Title: Rattus norvegicus Vdac1 (Non-selective voltage-gated ion channel VDAC1)

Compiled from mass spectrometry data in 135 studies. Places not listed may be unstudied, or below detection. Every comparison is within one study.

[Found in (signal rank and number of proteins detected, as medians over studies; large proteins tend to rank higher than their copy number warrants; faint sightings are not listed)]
lateral septum	#24 of 3800 (1 study)
cerebral cortex	#28 of 3900 (1 study)
kidney tubules	#37 of 5900 (1 study)
glomerulus	#40 of 6200 (1 study)
frontal cortex	#50 of 5800 (2 studies, 36 to 63)
atrial cardiomyocytes	#47 of 4400 (1 study)
medial amygdala	#58 of 4500 (1 study)
left ventricle	#64 of 5400 (1 study)
nucleus accumbens	#70 of 5900 (2 studies, 37 to 100)
INS-1 cells	#68 of 5000 (1 study)
prostate	#60 of 3900 (1 study)
cortical neurons	#58 of 3300 (2 studies, 34 to 83)
cardiomyocytes	#61 of 3500 (4 studies, 27 to 91)
hippocampus	#65 of 3800 (10 studies, middle half 44 to 88)
INS-1 832/13 cells	#60 of 3200 (1 study)
primitive heart tube	#94 of 7100 (1 study)
INS-1E cells	#88 of 6300 (2 studies, 44 to 130)
Sertoli cells	#75 of 4400 (1 study)
cochlea	#51 of 2000 (1 study)
heart left ventricle	#64 of 3000 (6 studies, 37 to 110)
spinal cord	#91 of 5500 (4 studies, 79 to 130)
cultured neuronal cells	#98 of 6300 (1 study)
medial prefrontal cortex	#83 of 4500 (1 study)
heart	#58 of 2100 (14 studies, middle half 50 to 97)
kidney	#87 of 4000 (6 studies, 14 to 170)
cerebellar white matter	#97 of 4900 (1 study)
brain	#79 of 3200 (9 studies, middle half 56 to 80)
cerebellum molecular layer	#100 of 5100 (1 study)
right ventricle	#80 of 3200 (2 studies, 62 to 97)
muscle	#57 of 1400 (1 study)
heart ventricle	#72 of 2100 (1 study)
R28 cells	#100 of 4200 (1 study)
liver microtissues	#49 of 880 (1 study)
heart primordium	#140 of 7200 (1 study)
left atrium	#130 of 5600 (1 study)
neocortex	#97 of 3300 (1 study)
right atrium	#130 of 5700 (1 study)
skeletal muscle	#91 of 2600 (2 studies, 33 to 150)
bone marrow mesenchymal stromal cells	#160 of 7300 (1 study)
plantaris muscle	#66 of 1100 (1 study)
cardiac fibroblasts	#110 of 2800 (1 study)
neurointermediate lobe of pituitary	#180 of 7400 (2 studies, 150 to 210)
biotube graft	#85 of 1600 (1 study)
spinal dorsal horn	#88 of 1700 (1 study)
primary hepatocytes	#110 of 2200 (1 study)
gastrocnemius muscle	#48 of 400 (1 study)
submandibular gland	#170 of 4700 (1 study)
ependymal cells	#88 of 1100 (1 study)
liver	#150 of 3000 (14 studies, middle half 130 to 200)
ovary	#130 of 2400 (1 study)
astrocytes	#130 of 2200 (2 studies, 110 to 160)
colon	#120 of 1800 (1 study)
trigeminal ganglion	#240 of 4800 (1 study)
cardiomyocyte-neuron co-culture	#180 of 2500 (1 study)
lung	#290 of 5100 (3 studies, 260 to 630)
oligodendrocyte precursor cells	#240 of 3400 (1 study)
tibialis anterior muscle	#110 of 640 (1 study)
NR8383 cells	#290 of 3700 (2 studies, 230 to 350)
C6 cells	#160 of 1100 (2 studies, 52 to 260)
retina	#110 of 520 (2 studies, 41 to 190)
blood	#210 of 1400 (1 study)
spleen	#330 of 2600 (1 study)
thymus	#440 of 3800 (1 study)
tendon	#110 of 220 (1 study)
urine	#340 of 1900 (1 study)
skin	#220 of 780 (1 study)
testis	#440 of 3000 (4 studies, 340 to 930)
RCS cells	#500 of 3400 (1 study)
NR8383 macrophages	#350 of 1300 (1 study)
visual cortex	#430 of 1900 (1 study)
spermatocytes	#660 of 4300 (1 study)
saliva	#230 of 360 (1 study)
PC12 cells	#1100 of 3700 (2 studies, 58 to 2200)
spermatids	#1200 of 4200 (1 study)

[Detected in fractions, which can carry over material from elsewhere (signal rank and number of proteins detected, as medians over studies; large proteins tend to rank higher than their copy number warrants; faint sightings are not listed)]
INS-1E cells, nucleus	#6 of 9300 (1 study)
frontal cortex, synaptosomes	#14 of 6700 (1 study)
kidney, mitochondria	#5 of 810 (1 study)
hippocampus, synaptosomes	#9 of 2100 (1 study)
prefrontal cortex, synaptosomes	#16 of 1800 (1 study)
hippocampus, synaptoneurosomes	#25 of 3800 (1 study)
right ventricle, mitochondria	#21 of 2500 (1 study)
L6 myoblasts, membranes	#34 of 6200 (1 study)
INS-1E cells, membranes	#43 of 9300 (1 study)
striatum, membranes	#22 of 2400 (1 study)
heart, mitochondria	#29 of 790 (1 study)
cultured neurons, membranes	#56 of 2300 (1 study)
adrenal cortex, extracellular matrix	#21 of 170 (1 study)
cardiomyocytes, membranes and myofilaments	#77 of 1500 (1 study)
forebrain, postsynaptic density lattice	#54 of 360 (1 study)
PC12 cells, culture medium	#100 of 1200 (1 study)
spermatids, manchette	#150 of 1700 (1 study)
spleen, extracellular matrix extract	#81 of 480 (1 study)
liver, microsomes	#410 of 5400 (1 study)
brain, synaptic vesicles	#400 of 3200 (1 study)

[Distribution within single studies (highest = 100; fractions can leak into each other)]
left ventricle 100, right ventricle 71, left atrium 34, right atrium 29
skeletal muscle 100, heart 98, brain 61, kidney 58, down to testis 4
kidney 100, skeletal muscle 73, lung 12, testis 7
kidney 100, brain 83, liver 37, testis 12
fractions of INS-1E cells: nucleus 100, whole 12, membranes 10, cytoplasm 1

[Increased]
angiotumoroids of primary rat breast tumor cells co-cultured with adipose-derived microvascular fragments in low-attachment culture vs spheroids of primary rat breast tumor cells grown in low-attachment culture | angiotumoroid (tumor cells plus microvascular fragments) vs tumor cell spheroid | 1.9x (n=4)
membrane-enriched fraction of rat L6 myoblast cell line differentiated into myotubes | 7-day myotubes vs undifferentiated myoblasts | 1.9x (n=3)
primary oligodendrocyte precursor cells from neonatal rat cortex, differentiated in culture | 6 days of differentiation vs undifferentiated | 1.7x (n=2)

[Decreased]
secreted proteins in the culture medium of rat PC12 cells | VAMP7 knockout vs wild type | 5.7x (n=3)

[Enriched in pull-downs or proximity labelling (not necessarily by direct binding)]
streptavidin pull-downs of pacSph-labelled sphingolipid-protein complexes from Sgpl1-knockout rat Ins1E cells | UV crosslinking vs no UV, after pacSph labelling | 150x (n=4, technical repeats)
RFP-Trap pull-downs from neonatal rat ventricular myocytes | PDE2A2-mCherry pull-down vs mCherry alone | 2.4x (n=3)
RFP-Trap pull-downs from neonatal rat ventricular myocytes | PDE3A1-mCherry pull-down vs mCherry alone | 3.4x (n=3)

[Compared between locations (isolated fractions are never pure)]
Rattus norvegicus brain | synaptic vesicle fraction vs synaptosome fraction | 29x lower (n=3)
Rattus norvegicus | brain vs liver | 2.6x higher (n=3)
Rattus norvegicus | C6 glioma cells vs astrocytes | 1.9x higher (n=11)
femoral bone tissue of rats | defect callus with scaffold vs contralateral bone, diabetic rats, 21 days | 1.8x higher (n=4)
Rattus norvegicus INS-1E cells | cytoplasm vs total lysate | 120x lower (n=3)
Rattus norvegicus INS-1E cells | nucleus vs total lysate | 7.9x higher (n=3)
Rattus norvegicus | kidney vs lung | 8.7x higher (n=8, technical repeats)
Rattus norvegicus | kidney vs liver | 2.6x higher (n=3)
Rattus norvegicus | tubules vs glomeruli, after ex vivo perifusion | 1.8x higher (n=3)
heart tissue of rats | left atrium vs left ventricle | 2.8x lower (n=3)
Rattus norvegicus | liver vs brain | 2.5x lower (n=8, technical repeats)
Rattus norvegicus | lung vs kidney | 9x lower (n=4)
Rattus norvegicus | skeletal muscle vs liver, both fresh frozen | 6.7x higher (n=4)
heart tissue of rats | right atrium vs right ventricle | 2.1x lower (n=3)
Rattus norvegicus | testis vs liver, both fresh frozen | 3x lower (n=4)
Rattus norvegicus | testis vs kidney | 13x lower (n=4)